# TG 16:0_16:0_18:0

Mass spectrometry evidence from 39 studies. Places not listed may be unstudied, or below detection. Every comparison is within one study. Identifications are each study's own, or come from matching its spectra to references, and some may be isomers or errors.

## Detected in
- blood plasma (Mus musculus): 4 studies
- liver (Mus musculus): 3 studies
- blood serum (Homo sapiens): 2 studies
- blood plasma (Homo sapiens): 2 studies
- left ventricle (Homo sapiens): 2 studies
- MIA PaCa-2 cells (Homo sapiens): 2 studies
- brain (Mus musculus): 2 studies
- heart (Mus musculus): 2 studies
- blood serum (Mus musculus): 2 studies
- lung (Mus musculus): 2 studies
- right ventricle (Ovis aries): 2 studies
- 17CM98 cells (Canis lupus familiaris): 1 study
- Abram cells (Canis lupus familiaris): 1 study
- Angus cells (Canis lupus familiaris): 1 study
- Bliley cells (Canis lupus familiaris): 1 study
- C2 cells (Canis lupus familiaris): 1 study
- CML10C2 cells (Canis lupus familiaris): 1 study
- CML6M cells (Canis lupus familiaris): 1 study
- CMT12 cells (Canis lupus familiaris): 1 study
- CMT27 cells (Canis lupus familiaris): 1 study
- CTAC cells (Canis lupus familiaris): 1 study
- Cindy-HSA cells (Canis lupus familiaris): 1 study
- D17 cells (Canis lupus familiaris): 1 study
- DH82 cells (Canis lupus familiaris): 1 study
- Den-HSA cells (Canis lupus familiaris): 1 study
- Gracie cells (Canis lupus familiaris): 1 study
- HMPOS cells (Canis lupus familiaris): 1 study
- Jones cells (Canis lupus familiaris): 1 study
- Kinsey cells (Canis lupus familiaris): 1 study
- McKinley cells (Canis lupus familiaris): 1 study
- Moresco cells (Canis lupus familiaris): 1 study
- Nike cells (Canis lupus familiaris): 1 study
- OS24 cells (Canis lupus familiaris): 1 study
- OSA8 cells (Canis lupus familiaris): 1 study
- PARKS cells (Canis lupus familiaris): 1 study
- SB cells (Canis lupus familiaris): 1 study
- STSA-1 cells (Canis lupus familiaris): 1 study
- Tyler1 cells (Canis lupus familiaris): 1 study
- Tyler2 cells (Canis lupus familiaris): 1 study
- Yamane cells (Canis lupus familiaris): 1 study
- skeletal muscle (Danio rerio): 1 study
- HEK293 cells (Homo sapiens): 1 study
- dried blood spots (Homo sapiens): 1 study
- jejunum lumen (Homo sapiens): 1 study
- bone (Homo sapiens): 1 study
- superior frontal grey matter (Homo sapiens): 1 study
- superior frontal white matter (Homo sapiens): 1 study
- superior parietal grey matter (Homo sapiens): 1 study
- superior parietal white matter (Homo sapiens): 1 study
- HCT116 spheroids (Homo sapiens): 1 study
- HT-29 spheroids (Homo sapiens): 1 study
- PANC-1 cells (Homo sapiens): 1 study
- feces (Homo sapiens): 1 study
- Hep3B cells (Homo sapiens): 1 study
- white adipose tissue (Homo sapiens): 1 study
- adrenal gland (Mus musculus): 1 study
- brown adipose tissue (Mus musculus): 1 study
- ear skin (Mus musculus): 1 study
- kidney (Mus musculus): 1 study
- skeletal muscle (Mus musculus): 1 study
- small intestine (Mus musculus): 1 study
- testis (Mus musculus): 1 study
- gastroesophageal junction (Mus musculus): 1 study
- lung (Mus musculus with Mycobacterium tuberculosis): 1 study
- bone marrow myeloid cells (Mus musculus): 1 study
- liver tumor (Mus musculus): 1 study
- CD8+ T cells (Mus musculus): 1 study
- mPDAC1 cells (Mus musculus): 1 study
- pancreatic tumor cancer cells (Mus musculus): 1 study
- pancreatic cancer cells (Mus musculus): 1 study
- perigonadal white adipose tissue (Mus musculus): 1 study
- blood serum (Rattus norvegicus): 1 study
- gastrocnemius muscle (Rattus norvegicus): 1 study
- heart (Rattus norvegicus): 1 study
- kidney (Rattus norvegicus): 1 study
- lung (Rattus norvegicus): 1 study
- liver (Rattus norvegicus): 1 study

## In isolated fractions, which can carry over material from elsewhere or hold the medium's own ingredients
- skeletal muscle, mitochondria (Mus musculus): 1 study
- blood plasma, lipoprotein fractions (Mus musculus): 1 study

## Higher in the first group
- high-fat diet vs chow diet, both with plain water — serum of adult male C57BL/6 mice — 2-fold (n=11)
- later liver cancer cases vs matched controls — pre-diagnostic fasting blood serum from adults in a cancer prevention cohort — 1.7-fold (n=219)
- diabetes vs non-diabetic controls — dried blood spots from older men — 2.4-fold (n=5)

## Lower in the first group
- pansteatitis vs healthy, in males — adipose tissue of wild-caught male Mozambique tilapia from Loskop Dam — 3.3-fold (n=9)
- diabetes vs non-diabetic controls — serum from older men — 3.1-fold (n=5)